## COX5B (Cytochrome c oxidase subunit 5B, mitochondrial) in Macaca mulatta

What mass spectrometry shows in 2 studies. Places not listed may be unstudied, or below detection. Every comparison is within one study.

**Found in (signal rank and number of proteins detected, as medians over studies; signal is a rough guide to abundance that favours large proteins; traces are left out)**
  thyroid gland [no. 230 of 5000 (1 study)]
  primary visual cortex [no. 200 of 1200 (1 study)]
  entorhinal cortex [no. 340 of 1300 (1 study)]
  dorsolateral prefrontal cortex [no. 410 of 1100 (1 study)]